## Platelet glycoprotein V (Gp5) in Mus musculus

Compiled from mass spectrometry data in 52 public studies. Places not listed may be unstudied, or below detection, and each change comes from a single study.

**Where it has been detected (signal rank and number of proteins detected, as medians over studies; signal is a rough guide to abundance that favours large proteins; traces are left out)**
blood serum  rank 200 of 680 (4 studies, 160 to 540)
blood plasma  rank 310 of 800 (10 studies, middle half 260 to 480)
blood basophils  rank 1200 of 3700 (1 study)
femur  rank 2100 of 6200 (1 study)
spleen  rank 2500 of 7800 (8 studies, middle half 2200 to 3000)
forearm bone  rank 2300 of 6400 (1 study)
lineage-negative bone marrow cells  rank 1900 of 4000 (1 study)
heart  rank 2000 of 4200 (6 studies, 650 to 3300)
pelvis  rank 3100 of 6100 (1 study)
calvaria  rank 2700 of 4600 (1 study)
lung  rank 3200 of 6300 (7 studies, 1200 to 3900)
right atrium  rank 3300 of 5500 (2 studies, 2800 to 3800)
blood myeloid cells  rank 3600 of 6000 (1 study)
heart left ventricle  rank 3400 of 5100 (1 study)
thoracic aorta  rank 5000 of 7900 (1 study)

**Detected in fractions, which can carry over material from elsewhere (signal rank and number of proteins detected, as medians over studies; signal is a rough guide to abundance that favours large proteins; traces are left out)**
blood serum, glycoprotein enrichment  rank 80 of 600 (1 study)
blood serum, depleted of abundant proteins  rank 100 of 680 (2 studies, 100 to 110)
blood serum, HDL  rank 100 of 610 (1 study)
spleen, integral membranes  rank 330 of 2200 (1 study)
heart, mitochondria  rank 440 of 2000 (1 study)
lung, nuclear extract  rank 1300 of 7400 (1 study)

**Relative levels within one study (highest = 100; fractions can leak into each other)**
lung 100

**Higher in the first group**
whole lung of C57BL/6 mice | old (24 months) vs young (3 months) | quantified only in old (n=4)
cultured primary mouse mast cells | IL-4 vs untreated | 2x (n=4)
cultured primary mouse mast cells | IgE and IL-4 vs untreated | 2.6x (n=4)
cultured primary mouse mast cells | IL-4 and IL-33 vs untreated | 2.1x (n=4)
cultured primary mouse mast cells | IgE, IL-4 and IL-33 vs untreated | 2.1x (n=4)
spleen of C57BL/6J mice | 4 weeks vs 1 week of age | 1.7x (n=10)

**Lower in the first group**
blood plasma of C57BL/6 (Black) mice | 5 days after Trypanosoma brucei brucei infection vs before infection, in control Black mice | 4.5x (n=4)
Lin-negative leukemia stem cells sorted from spleens of leukemic mice | Slc6a6 (TauT) knockout vs wild type | 1.8x (n=5)
livers of adult female mice after 24 h fasting | hepatocyte Tsc1 knockout vs wild type | 1.5x (n=4)
livers of adult female mice after 24 h fasting | hepatocyte Tsc1 knockout with RagA GTP vs wild type | 1.8x (n=4)
lung tissue of mice | bleomycin-induced fibrosis at day 28 vs healthy day 0 | 1.9x (n=4)
lung of adult C57BL/6J mice | bleomycin (21 days) vs PBS, in wild type | 1.4x (n=3)
cultured primary mouse mast cells | IgE and IL-33 vs untreated | 1.7x (n=4)
primary hepatocytes isolated from liver of adult male C57BL/6NTac mice and 2D-cultured vs liver of adult male C57BL/6NTac mice | 24 h 2D culture of primary hepatocytes vs whole liver | quantified only in Liver (n=8)

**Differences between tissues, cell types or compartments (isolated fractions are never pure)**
Mus musculus | lung vs kidney | quantified only in lung (n=3)
Mus musculus nuclear extract | lung vs liver, ZT7 | 72x higher (n=3)
Mus musculus nuclear extract | lung vs liver, ZT10 | quantified only in Lung ZT10 (n=3)
heart tissue of mice | right atrium vs right ventricle | 5.3x higher (n=3)